== Polyadenylate-binding protein (pab-1) in Caenorhabditis elegans [Q9U302] ==

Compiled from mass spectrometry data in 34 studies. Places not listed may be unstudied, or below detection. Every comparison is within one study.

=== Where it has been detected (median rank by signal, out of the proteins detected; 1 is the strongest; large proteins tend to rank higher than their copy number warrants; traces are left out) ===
- gonad  #58 of 2500 (1 study)
- whole animal  #130 of 4700 (4 studies, 41 to 140)
- embryo  #86 of 1900 (1 study)
- young adult  #110 of 3000 (4 studies, 70 to 200)
- whole body  #140 of 4700 (7 studies, 120 to 300)
- larva  #130 of 3300 (1 study)
- germline  #65 of 720 (1 study)
- whole organism  #160 of 4100 (6 studies, 120 to 250)
- L4 larva  #110 of 1700 (1 study)
- intestine  #150 of 2100 (1 study)
- dauer larva  #190 of 3100 (1 study)
- adult worm  #160 of 2100 (1 study)
- whole worm  #220 of 1400 (1 study)

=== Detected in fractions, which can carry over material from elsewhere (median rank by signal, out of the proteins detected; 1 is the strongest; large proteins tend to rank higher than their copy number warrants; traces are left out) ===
- larva, soluble fraction  #51 of 790 (1 study)
- whole animal, insoluble fraction  #140 of 3900 (1 study)
- whole-animal lysate, insoluble fraction  #120 of 2700 (1 study)
- whole-animal lysate, soluble fraction  #160 of 4000 (1 study)
- whole animal, polysomes  #170 of 2900 (1 study)

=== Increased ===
- L3 larvae (exiting dauer) vs dauer larvae [whole daf-2(e1370) mutant Caenorhabditis elegans larvae]: 2× (n=3)

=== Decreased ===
- adult day 5 vs adult day 1 [single whole adult Caenorhabditis elegans worms]: 2.1× (n=11)
- UV-B (60 mJ/cm2, 6 h) vs mock treatment [whole L1 larvae of Caenorhabditis elegans (wild type N2)]: 1.8× (n=5)
- UV-B (60 mJ/cm2, 6 h) vs mock treatment [whole L1 larvae of Caenorhabditis elegans lin-52(n771) mutants]: 1.6× (n=5)
- day 5 vs day 1 of adulthood, wild type [whole adult C. elegans worms]: 1.5× (n=4)
- day 15 vs day 1 of adulthood, wild type [whole adult C. elegans worms]: 2.6× (n=4)
- adult day 12 vs adult day 2, both control RNAi [whole adult Caenorhabditis elegans worms fed E. coli HT115]: 1.9× (n=5)
- metformin (100 mM) vs untreated, in wild-type worms [whole wild-type Caenorhabditis elegans worms grown on E. coli]: 1.5× (n=3)

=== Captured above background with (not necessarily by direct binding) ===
- SNA-2::GFP pull-down vs control beads, 5-Ph-IAA-AM-treated embryos [anti-GFP pull-downs from embryo extracts of C. elegans expressing SNA-2::GFP and auxin-degron-tagged SNA-3]: 5.5× (n=3)
- GFP-CMTR-1 pull-down vs control beads [anti-GFP nanobody pull-downs from embryo extracts of C. elegans expressing GFP-3xFLAG-CMTR-1]: 3.5× (n=4)
- gld-1::gfp mRNA pulldown vs no-target control [RNA pull-downs from UV-crosslinked young adult Caenorhabditis elegans lysates]: 5.2× (n=3)
- gld-1 mRNA pulldown vs no-target control [RNA pull-downs of endogenous transcripts from UV-crosslinked young adult Caenorhabditis elegans N2 lysates]: 6.9× (n=2)
- UV-crosslinked vs non-crosslinked oligo(dT) capture, wild type [oligo(dT) pull-downs from young adult wild-type Caenorhabditis elegans worms]: 9.8× (n=2)

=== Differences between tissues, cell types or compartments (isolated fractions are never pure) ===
- gonad vs intestine, single-worm tissue [Caenorhabditis elegans]: 2.2× higher (n=6)
- gonad vs intestine [Caenorhabditis elegans]: 2.1× higher (n=3)